# AIMP1 (Aminoacyl tRNA synthetase complex interacting multifunctional protein 1), Chlorocebus sabaeus

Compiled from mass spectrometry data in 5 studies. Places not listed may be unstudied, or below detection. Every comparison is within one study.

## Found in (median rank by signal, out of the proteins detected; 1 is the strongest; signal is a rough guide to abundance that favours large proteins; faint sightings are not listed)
- Vero E6 cells (Chlorocebus sabaeus with Severe acute respiratory syndrome coronavirus 2); no. 600 of 4300 (4 studies, 440 to 1600)
- COS-7 cells; no. 1200 of 7900 (1 study)
- Vero E6 cells; no. 1300 of 5100 (2 studies, 780 to 1700)